P84408 (Histone H1), Salmo salar

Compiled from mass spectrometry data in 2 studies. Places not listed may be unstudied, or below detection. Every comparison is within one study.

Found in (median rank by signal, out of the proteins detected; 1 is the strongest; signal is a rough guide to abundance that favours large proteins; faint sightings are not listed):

- skin mucus [no. 29 of 860 (1 study)]
- pituitary gland [no. 170 of 9400 (1 study)]
- cerebellum [no. 170 of 9300 (1 study)]
- telencephalon [no. 190 of 9700 (1 study)]
- optic tectum [no. 700 of 9400 (1 study)]
- medulla oblongata [no. 2600 of 9100 (1 study)]